Streptomyces coelicolor SCO4871 TetR-family transcriptional regulator

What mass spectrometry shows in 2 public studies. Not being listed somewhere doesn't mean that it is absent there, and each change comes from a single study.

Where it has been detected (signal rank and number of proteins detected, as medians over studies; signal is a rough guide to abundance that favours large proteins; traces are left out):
cultured cells: no. 1300 of 2000 (1 study)

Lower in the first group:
strain 2H1I vs wild type [Streptomyces coelicolor colonies grown on SFM agar]: 1.8-fold (n=3)
strain 9H1A vs wild type [Streptomyces coelicolor colonies grown on SFM agar]: 2.5-fold (n=3)